## Nedd8 Ubiquitin-like protein NEDD8 in Drosophila melanogaster

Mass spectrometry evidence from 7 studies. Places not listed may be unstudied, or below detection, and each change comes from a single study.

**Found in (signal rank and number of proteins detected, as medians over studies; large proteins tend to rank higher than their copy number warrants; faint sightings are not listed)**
preblastoderm embryo extract: #520 of 2500 (1 study)
larva: #1900 of 5100 (2 studies, 1800 to 2100)
prepupa: #2800 of 6900 (1 study)
head: #2400 of 5100 (2 studies)
S2R+ cells: #2700 of 4200 (1 study)
testis: #3300 of 5700 (1 study)

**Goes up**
Fl(2)d knockdown vs lacZ control knockdown, in Drosophila S2R+ cells: 2.7x (n=4)